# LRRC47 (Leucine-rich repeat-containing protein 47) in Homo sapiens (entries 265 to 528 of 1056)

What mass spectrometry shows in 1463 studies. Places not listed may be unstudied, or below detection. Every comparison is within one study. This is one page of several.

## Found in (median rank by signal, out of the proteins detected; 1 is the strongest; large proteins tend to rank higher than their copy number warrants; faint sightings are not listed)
• NCI-H1975 cells: no. 850 of 5500 (2 studies, 840 to 860)
• NB1 cells: no. 1000 of 8300 (2 studies, 1000 to 1100)
• gastric cancer cell lines: no. 1000 of 7500 (1 study)
• HL-60 cells: no. 780 of 4600 (6 studies, 290 to 1200)
• left ventricle: no. 820 of 5000 (5 studies, 640 to 1100)
• pancreas: no. 690 of 3600 (6 studies, 400 to 910)
• retinal pigment epithelium: no. 970 of 7100 (1 study)
• RPMI-8226 cells: no. 810 of 4900 (3 studies, 670 to 940)
• SK-N-BE(2) cells: no. 940 of 6600 (2 studies, 700 to 1200)
• cholangiocytes: no. 1000 of 7500 (1 study)
• giant cell tumor of bone cells: no. 970 of 7000 (1 study)
• T2 cells: no. 790 of 4700 (1 study)
• EOL-1 cells: no. 890 of 5900 (1 study)
• mammary epithelial and breast cancer cell lines: no. 760 of 4300 (1 study)
• synovial fibroblasts: no. 900 of 6000 (1 study)
• temporal cortex: no. 810 of 4800 (2 studies, 620 to 990)
• ovarian carcinoma: no. 770 of 4400 (1 study)
• hTERT RPE-1 cells: no. 980 of 7100 (3 studies, 870 to 1100)
• skin dermal-epidermal junction: no. 350 of 920 (1 study)
• THP-1 cells (Homo sapiens with Semliki Forest virus): no. 820 of 4900 (1 study)
• SW480 cells: no. 940 of 6500 (9 studies, middle half 790 to 1200)
• transplanted colon organoids: no. 800 of 4700 (1 study)
• BEAS-2B cells: no. 840 of 5100 (2 studies, 770 to 910)
• LM3 cells: no. 860 of 5300 (1 study)
• MIA PaCa-2 cells: no. 840 of 5100 (13 studies, middle half 740 to 1000)
• A2780 cells: no. 920 of 6100 (4 studies, 120 to 1000)
• Hs 578T cells: no. 890 of 5600 (2 studies, 780 to 990)
• kidney tubulointerstitium: no. 980 of 6800 (1 study)
• HFF-1 cells (Homo sapiens with Human betaherpesvirus 5): no. 840 of 5100 (1 study)
• MFM223 and MDA-MB-231 cells: no. 990 of 6900 (1 study)
• NB4 cells: no. 840 of 4900 (2 studies, 730 to 940)
• chorionic villi: no. 460 of 1500 (1 study)
• NCI-H1568 cells: no. 1000 of 7200 (1 study)
• CHME3 cells: no. 740 of 3800 (1 study)
• skin organoid epidermis: no. 1000 of 7100 (1 study)
• U937 cells: no. 880 of 5400 (6 studies, 730 to 1100)
• T24 cells: no. 790 of 4400 (4 studies, 370 to 1100)
• glomeruli: no. 740 of 3800 (2 studies, 640 to 850)
• leukemic stem/progenitor cells: no. 1100 of 7800 (1 study)
• 1BR3-hTERT cells: no. 1000 of 7400 (1 study)
• SW480 and SW620 cells: no. 730 of 3700 (1 study)
• neural stem cell spheroids: no. 620 of 2600 (1 study)
• DU145 cells: no. 950 of 6200 (2 studies, 600 to 1300)
• H4 neuroglioma cells: no. 710 of 3500 (1 study)
• endothelial colony forming cells: no. 1100 of 8300 (1 study)
• C3A cells: no. 710 of 3400 (1 study)
• HGEK-16 gingival keratinocytes (Homo sapiens with Aggregatibacter aphrophilus): no. 700 of 3300 (1 study)
• PLB-985 cells: no. 930 of 5900 (1 study)
• MNT-1 cells: no. 920 of 5800 (2 studies, 780 to 1100)
• articular chondrocytes: no. 1000 of 7200 (1 study)
• CD8+ CAR-T cells: no. 970 of 6400 (1 study)
• peripheral blood mononuclear cells: no. 940 of 5900 (5 studies, 480 to 1200)
• MCF7-TR cells: no. 680 of 3100 (1 study)
• A549 cells (Homo sapiens with Influenza B virus): no. 890 of 5300 (1 study)
• breast lobules: no. 370 of 900 (1 study)
• thyroid gland: no. 770 of 4000 (3 studies, 740 to 980)
• EA.hy926 cells: no. 1100 of 7900 (2 studies, 960 to 1200)
• MV4-11 cells: no. 980 of 6300 (6 studies, 570 to 1300)
• left atrial appendage: no. 570 of 2200 (1 study)
• GAMG cells: no. 1000 of 7000 (2 studies, 760 to 1300)
• B-ALL cells: no. 520 of 1800 (1 study)
• Mono-Mac-6 cells: no. 950 of 6000 (1 study)
• liver sinusoidal endothelial cells: no. 1000 of 6800 (1 study)
• Caco-2 cells (Homo sapiens with Severe acute respiratory syndrome coronavirus 2): no. 880 of 5100 (4 studies, 700 to 1100)
• HAP1 cells: no. 1000 of 7000 (12 studies, middle half 950 to 1200)
• skeletal muscle myotubes: no. 730 of 3400 (2 studies, 610 to 850)
• teratoma: no. 730 of 3400 (1 study)
• enteroids: no. 990 of 6300 (1 study)
• U1 cells (Homo sapiens with Human immunodeficiency virus 1): no. 1000 of 6400 (1 study)
• glioblastoma cells: no. 750 of 3600 (7 studies, 510 to 1300)
• gingival fibroblasts (Homo sapiens with Human alphaherpesvirus 1): no. 900 of 5200 (1 study)
• OCI-AML5 cells: no. 960 of 5900 (1 study)
• A549 cells: no. 990 of 6200 (29 studies, middle half 880 to 1200)
• head and neck squamous cell carcinoma tumor: no. 1200 of 9200 (1 study)
• anterior lens capsule: no. 930 of 5500 (1 study)
• bone marrow mesenchymal progenitor cells: no. 740 of 3500 (1 study)
• Huh7 cells (Homo sapiens with SARS coronavirus): no. 1000 of 6500 (1 study)
• MDA-MB-415 cells: no. 800 of 4000 (1 study)
• OPM-2 cells: no. 1100 of 8100 (1 study)
• SK-N-SH cells (Homo sapiens with Japanese encephalitis virus): no. 710 of 3200 (1 study)
• BT-20 cells: no. 980 of 6000 (2 studies, 800 to 1200)
• trigeminal ganglion: no. 600 of 2300 (1 study)
• brain organoids (Homo sapiens with Oropouche virus): no. 920 of 5200 (1 study)
• iPSC-derived podocytes: no. 740 of 3400 (1 study)
• iPSC-derived cardiomyocytes: no. 730 of 3300 (7 studies, 540 to 880)
• A375R cells: no. 960 of 5600 (1 study)
• HCCLM3 cells: no. 970 of 5800 (1 study)
• LP-1 cells: no. 1100 of 8100 (1 study)
• iPSC-derived midbrain dopaminergic neurons: no. 1100 of 6800 (2 studies, 980 to 1100)
• cerebellum: no. 780 of 3700 (5 studies, 630 to 1200)
• Caco-2 cells: no. 890 of 4900 (6 studies, 620 to 1800)
• HepAD38 cells: no. 850 of 4400 (1 study)
• A673 cells: no. 980 of 5900 (2 studies, 660 to 1300)
• HepaRG cells: no. 600 of 2200 (3 studies, 450 to 1300)
• SK-N-SH cells (Homo sapiens with West Nile virus): no. 730 of 3200 (1 study)
• C1R cells: no. 610 of 2200 (1 study)
• HPB-ALL cells: no. 730 of 3200 (1 study)
• blastocyst: no. 980 of 5800 (1 study)
• HaCaT cells (Homo sapiens with Human alphaherpesvirus 1): no. 980 of 5800 (1 study)
• CD4+ T cells: no. 930 of 5200 (4 studies, 800 to 2600)
• Huh7 cells: no. 1100 of 6900 (13 studies, middle half 890 to 1400)
• LNCaP cells: no. 910 of 5000 (8 studies, middle half 730 to 1200)
• MRC-5 cells (Homo sapiens with Simian adenovirus Y25 with Severe acute respiratory syndrome coronavirus 2): no. 1000 of 5900 (1 study)
• RERF-LC-KJ cells: no. 740 of 3300 (1 study)
• stem cell-derived islets: no. 890 of 4700 (1 study)
• cerebral cortex: no. 880 of 4600 (6 studies, 150 to 1000)
• organotypic epidermis: no. 1100 of 6700 (1 study)
• MM.1S cells: no. 980 of 5600 (8 studies, middle half 810 to 1100)
• heart: no. 770 of 3500 (4 studies, 530 to 1300)
• H226 cells: no. 740 of 3100 (1 study)
• myoblasts (Homo sapiens with Zika virus): no. 750 of 3300 (1 study)
• iPSC-derived cardiomyocyte differentiation culture: no. 870 of 4400 (1 study)
• T-ALL cells: no. 910 of 4800 (2 studies, 540 to 1300)
• SIG-M5 cells: no. 1000 of 5800 (1 study)
• frontal lobe: no. 720 of 3000 (1 study)
• OE33 cells: no. 890 of 4600 (2 studies, 860 to 930)
• iPSC-derived microglia: no. 1100 of 6500 (3 studies, 570 to 1400)
• kidney cortex: no. 740 of 3100 (3 studies, 280 to 1100)
• urothelial tumoroids: no. 820 of 3800 (1 study)
• kidney organoids: no. 830 of 3800 (2 studies, 710 to 940)
• memory T cells: no. 1000 of 5500 (1 study)
• SW48 cells: no. 780 of 3400 (1 study)
• AGS cells: no. 980 of 5300 (3 studies, 930 to 1500)
• Ewing sarcoma xenograft tumors (Homo sapiens with Mus musculus): no. 1000 of 5600 (1 study)
• LX-2 cells: no. 1200 of 7300 (2 studies, 1100 to 1200)
• SKM-1 cells: no. 1000 of 6000 (1 study)
• white matter: no. 750 of 3100 (4 studies, 550 to 1200)
• iPSC-derived neural stem cells (Homo sapiens with Zika virus): no. 520 of 1500 (1 study)
• ovarian tumor: no. 1200 of 7300 (3 studies, 610 to 1600)
• MCF-7 cells: no. 920 of 4600 (31 studies, middle half 770 to 1200)
• SCC61 cells: no. 780 of 3300 (1 study)
• jejunal enteroids: no. 1100 of 6700 (1 study)
• Calu-3 cells (Homo sapiens with Severe acute respiratory syndrome coronavirus 2): no. 1200 of 7400 (4 studies, 900 to 1400)
• bone marrow reticulocytes: no. 570 of 1700 (1 study)
• skeletal muscle: no. 630 of 2100 (17 studies, middle half 470 to 830)
• Tig120 fibroblasts: no. 800 of 3500 (1 study)
• colon organoids: no. 800 of 3300 (3 studies, 550 to 800)
• CD4+CCR6+ T cells: no. 970 of 5000 (1 study)
• Huh1 cells: no. 1100 of 5900 (2 studies, 940 to 1200)
• PC-3 and PC-3M cells: no. 710 of 2600 (1 study)
• OVCAR-3 cells: no. 1200 of 7300 (3 studies, 960 to 1500)
• SW620 cells: no. 980 of 5000 (6 studies, 820 to 1300)
• valve interstitial cells: no. 1200 of 7600 (1 study)
• SET-2 cells: no. 1100 of 5900 (1 study)
• tumor pericytes: no. 1000 of 5600 (1 study)
• dermis: no. 700 of 2500 (2 studies, 600 to 800)
• breast: no. 670 of 2300 (6 studies, 490 to 1400)
• heart left ventricle: no. 780 of 3100 (5 studies, 560 to 1700)
• CHLA-266 cells: no. 740 of 2700 (1 study)
• CD3+ T cells: no. 780 of 3100 (1 study)
• reticulocytes: no. 480 of 1200 (1 study)
• paraganglioma: no. 830 of 3500 (1 study)
• N/TERT keratinocytes: no. 960 of 4700 (1 study)
• SD-1 cells: no. 1100 of 5700 (1 study)
• bronchoalveolar lavage fluid: no. 960 of 4600 (1 study)
• LN-229 cells: no. 760 of 2900 (1 study)
• ReN-derived astrocytes: no. 680 of 2300 (1 study)
• PEER cells: no. 820 of 3400 (1 study)
• DLD-1 cells: no. 870 of 3800 (9 studies, middle half 730 to 930)
• NCI-H292 cells: no. 1100 of 6000 (1 study)
• ACH-3P cells: no. 720 of 2600 (1 study)
• MOLM-13 cells: no. 990 of 4800 (4 studies, 400 to 1300)
• high-grade glioma: no. 840 of 3500 (2 studies, 560 to 1100)
• urothelial tumor cells: no. 870 of 3700 (1 study)
• bronchial epithelial cells (Homo sapiens with Severe acute respiratory syndrome coronavirus 2): no. 1000 of 5400 (1 study)
• Hs 766T cells: no. 700 of 2400 (2 studies, 650 to 750)
• RD cells: no. 1300 of 7700 (2 studies, 1100 to 1400)
• AC16 cells (Homo sapiens with Severe acute respiratory syndrome coronavirus 2): no. 940 of 4400 (1 study)
• Hs68 cells: no. 480 of 1200 (1 study)
• HLE-B3 cells: no. 970 of 4600 (1 study)
• brain endothelial cells: no. 1300 of 8500 (1 study)
• PANC-1 and stellate cell co-culture: no. 670 of 2200 (1 study)
• bronchial epithelial cells (Homo sapiens with Severe acute respiratory syndrome-related coronavirus): no. 1100 of 5400 (1 study)
• skeletal muscle fibers: no. 670 of 2200 (7 studies, 430 to 890)
• cardiac organoids: no. 1000 of 5200 (2 studies, 730 to 1400)
• bone marrow mesenchymal stromal cells: no. 1000 of 4800 (2 studies, 810 to 1200)
• frontal cortex: no. 900 of 3900 (4 studies, 590 to 1600)
• colon: no. 960 of 4300 (8 studies, middle half 910 to 1100)
• lung airway cells: no. 560 of 1500 (1 study)
• Ishikawa cells: no. 1100 of 5400 (2 studies, 620 to 1500)
• prostate cancer cells: no. 980 of 4500 (4 studies, 580 to 2300)
• UM-UC-3 cells: no. 940 of 4100 (2 studies, 630 to 1200)
• EGI-1 cells: no. 1100 of 5800 (1 study)
• induced regulatory T cells: no. 860 of 3500 (1 study)
• HK-2 cells (Homo sapiens with Severe acute respiratory syndrome coronavirus 2): no. 960 of 4300 (1 study)
• granulosa cells: no. 920 of 4000 (4 studies, 850 to 1200)
• lung endothelial cells: no. 1300 of 8500 (1 study)
• colorectal adenoma: no. 1100 of 5200 (2 studies, 880 to 1200)
• ALL-SIL cells: no. 840 of 3300 (1 study)
• substantia nigra: no. 830 of 3200 (4 studies, 650 to 990)
• HT-29 cells: no. 1200 of 7100 (6 studies, 480 to 1800)
• jejunal mucosa: no. 1200 of 6400 (1 study)
• SK-N-SH cells: no. 840 of 3300 (1 study)
• meibomian gland carcinoma cells: no. 900 of 3800 (1 study)
• LOUCY cells: no. 890 of 3600 (1 study)
• bone marrow mesenchymal stem cells: no. 930 of 4000 (3 studies, 620 to 1000)
• NCM460 cells: no. 540 of 1300 (1 study)
• iPSC-derived neural stem cells (Homo sapiens with Dengue virus): no. 570 of 1500 (1 study)
• dorsolateral prefrontal cortex: no. 790 of 2800 (1 study)
• SW1710 cells: no. 740 of 2500 (1 study)
• naive B cells: no. 850 of 3300 (2 studies, 720 to 980)
• THP-1 cells: no. 990 of 4400 (19 studies, middle half 770 to 1400)
• 293T cells: no. 1100 of 5400 (2 studies, 800 to 1400)
• blood outgrowth endothelial cells: no. 1400 of 8300 (1 study)
• iPSC-derived astrocytes: no. 1200 of 6800 (4 studies, 820 to 1600)
• cardiac endothelial cells: no. 1400 of 8400 (1 study)
• aortic endothelial cells: no. 1200 of 6100 (2 studies, 1000 to 1300)
• kidney endothelial cells: no. 1400 of 8500 (1 study)
• rectal cancer: no. 940 of 4000 (1 study)
• colon cancer cells: no. 1200 of 6100 (1 study)
• esophagus: no. 1000 of 4600 (4 studies, 850 to 1100)
• liver endothelial cells: no. 1400 of 8400 (1 study)
• middle temporal gyrus: no. 850 of 3200 (1 study)
• myoblasts: no. 770 of 2700 (2 studies, 760 to 790)
• iPSC-derived neural stem cells: no. 580 of 1500 (1 study)
• iPSC-derived cardioids: no. 1000 of 4600 (1 study)
• hepatic stellate cells: no. 1200 of 6400 (1 study)
• A549 cells (Homo sapiens with Influenza A virus): no. 1300 of 7100 (4 studies, 820 to 1600)
• LUHMES cells: no. 1000 of 4700 (2 studies, 830 to 1200)
• dermal lymphatic endothelial cells: no. 1000 of 4600 (1 study)
• BT-474 cells: no. 1200 of 5800 (4 studies, 760 to 1400)
• U251 cells: no. 1100 of 5400 (3 studies, 910 to 1200)
• pancreatic duct-like organoids: no. 1100 of 5200 (2 studies, 810 to 1400)
• HUVEC: no. 1200 of 6000 (7 studies, 950 to 1700)
• diffuse intrinsic pontine glioma cells: no. 770 of 2600 (1 study)
• CCRF-CEM cells: no. 920 of 3600 (1 study)
• MDA-MB-468 cells: no. 1100 of 5600 (5 studies, 840 to 1400)
• mesenchymal stem cells: no. 1100 of 4800 (4 studies, 650 to 1600)
• RPE1 cells: no. 840 of 3000 (5 studies, 490 to 1700)
• pancreatic cancer cell lines: no. 900 of 3500 (1 study)
• differentiated neurons: no. 860 of 3200 (1 study)
• dental pulp stem cells: no. 1000 of 4400 (1 study)
• ES-2 cells: no. 1100 of 4800 (1 study)
• conventional CD4+ T cells: no. 830 of 3000 (1 study)
• retina: no. 980 of 4100 (2 studies, 550 to 1400)
• SK-BR-3 cells: no. 1100 of 5600 (3 studies, 900 to 1300)
• Caki-1 cells: no. 810 of 2800 (2 studies, 640 to 980)
• PNT1A cells: no. 1100 of 5300 (1 study)
• AC16 cells: no. 1200 of 6500 (2 studies, 1000 to 1400)
• HFF-1 cells (Homo sapiens with Monkeypox virus): no. 850 of 3000 (1 study)
• THP-1 cells (Homo sapiens with Mycobacterium marinum): no. 850 of 3100 (1 study)
• foreskin fibroblasts: no. 840 of 3000 (3 studies, 630 to 1300)
• NALM-6 cells: no. 1400 of 8100 (1 study)
• Patu-T cells: no. 810 of 2800 (1 study)
• peripheral blood leukemia cells: no. 1200 of 5600 (3 studies, 1100 to 1300)
• CD34+ bone marrow cells: no. 990 of 4100 (1 study)
• CaOV3 cells: no. 1100 of 5000 (1 study)
• dermal fibroblasts: no. 1100 of 5300 (10 studies, middle half 720 to 1500)
• MO3.13 cells: no. 690 of 2000 (3 studies, 620 to 930)
• Ramos cells: no. 1000 of 4500 (5 studies, 770 to 1200)
• cardiac microtissue: no. 890 of 3300 (1 study)
• keratinocytes: no. 1000 of 4100 (6 studies, 640 to 1400)
• SW1990 cells: no. 1300 of 7000 (1 study)
• SQ20B cells: no. 890 of 3200 (1 study)
• A431 cells: no. 1200 of 6200 (4 studies, 1100 to 2200)
• AML blasts: no. 1200 of 5800 (2 studies, 990 to 1400)
• EBC-1 cells: no. 1100 of 5000 (2 studies, 560 to 1700)
• A549 cells (Homo sapiens with Severe acute respiratory syndrome coronavirus 2): no. 1000 of 4100 (4 studies, 730 to 1600)
• endometrium: no. 1000 of 4000 (1 study)
• colorectal cancer organoids: no. 1100 of 4600 (4 studies, 720 to 1800)
• exocrine pancreas parenchyma: no. 790 of 2500 (1 study)
• sensorimotor cortex: no. 900 of 3200 (1 study)
• colorectal tumor: no. 1000 of 4000 (5 studies, 860 to 1700)
• MCF10A cells: no. 1100 of 4500 (10 studies, middle half 870 to 1200)